Title: GLRX, Glutaredoxin-1 in Sus scrofa [P12309]

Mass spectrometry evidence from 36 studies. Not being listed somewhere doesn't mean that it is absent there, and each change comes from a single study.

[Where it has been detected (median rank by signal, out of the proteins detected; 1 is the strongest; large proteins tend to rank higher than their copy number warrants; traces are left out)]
monocyte-derived macrophages (Sus scrofa with Suid alphaherpesvirus 1)	rank 21 of 200 (1 study)
monocyte-derived macrophages	rank 20 of 170 (1 study)
monocyte-derived macrophages (Sus scrofa with African swine fever virus)	rank 42 of 270 (1 study)
stomach pylorus	rank 180 of 3000 (1 study)
duodenum	rank 210 of 3500 (1 study)
proximal colon	rank 260 of 3500 (1 study)
skeletal muscle	rank 130 of 780 (1 study)
airway leukocytes	rank 270 of 2400 (1 study)
jejunum	rank 240 of 1300 (1 study)
liver	rank 410 of 3700 (2 studies, 310 to 510)
pancreas	rank 540 of 6500 (2 studies, 480 to 610)
lung	rank 460 of 4200 (2 studies, 450 to 480)
longissimus dorsi muscle	rank 510 of 5100 (1 study)
liver	rank 280 of 1500 (1 study)
skeletal muscle	rank 330 of 1800 (4 studies, 250 to 380)
lung upper lobe	rank 450 of 2900 (1 study)
peripheral blood mononuclear cells	rank 440 of 2800 (1 study)
jejunum (Sus scrofa domesticus with Porcine epidemic diarrhea virus)	rank 300 of 1300 (1 study)
lung lower lobe	rank 500 of 3200 (1 study)
lung	rank 620 of 4600 (1 study)
pancreatic ductal organoids	rank 850 of 8300 (1 study)
IPEC-J2 cells (Sus scrofa with Salmonella enterica)	rank 440 of 2100 (1 study)
IPEC-J2 cells	rank 450 of 2000 (1 study)
skeletal muscle (thigh)	rank 490 of 1700 (1 study)
muscle satellite cells	rank 620 of 2700 (1 study)
heart left ventricle	rank 600 of 2400 (2 studies, 440 to 760)
cecum	rank 730 of 3500 (1 study)
cerebral cortex	rank 850 of 4600 (1 study)
WSL cells	rank 830 of 3300 (2 studies, 780 to 880)
jejunum	rank 860 of 3500 (1 study)
left atrium	rank 1100 of 5200 (1 study)
right atrium	rank 1300 of 5200 (1 study)
skeletal muscle (upper arm)	rank 750 of 1600 (1 study)
biceps femoris muscle	rank 570 of 910 (1 study)
left ventricle	rank 1400 of 5000 (1 study)
right ventricle	rank 1500 of 5000 (1 study)
triceps brachii muscle	rank 670 of 950 (1 study)
heart	rank 910 of 1700 (1 study)
fermented sausage (Sus scrofa with Lactococcus lactis)	rank 1000 of 1900 (1 study)
anterior pituitary cells	rank 2100 of 6400 (1 study)
ileum	rank 1700 of 3300 (1 study)
stomach fundus	rank 1500 of 2400 (1 study)
endometrium	rank 2200 of 5100 (1 study)
adenohypophysis	rank 1600 of 2600 (1 study)
granulosa cells	rank 2000 of 3100 (1 study)
caudate nucleus	rank 2900 of 5100 (1 study)

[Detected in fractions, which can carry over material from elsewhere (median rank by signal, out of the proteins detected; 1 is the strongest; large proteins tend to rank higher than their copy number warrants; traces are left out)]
seminal plasma, extracellular vesicles	rank 86 of 1500 (4 studies, 51 to 140)
liver, cytosol	rank 210 of 1300 (1 study)
kidney, cytosol	rank 400 of 1600 (1 study)

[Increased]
skeletal muscle of domestic pigs; DMD exon 52 deletion vs wild type, 4 months old: 2.6-fold (n=4)
skeletal muscle (tibialis cranialis) of 3.5-month-old pigs; Duchenne muscular dystrophy model (DMD exon 52 deletion) vs wild type: 1.9-fold (n=3)

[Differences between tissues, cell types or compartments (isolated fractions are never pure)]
gastrointestinal mucus of adult pig; jejunum vs proximal colon: 1.6-fold lower (n=3)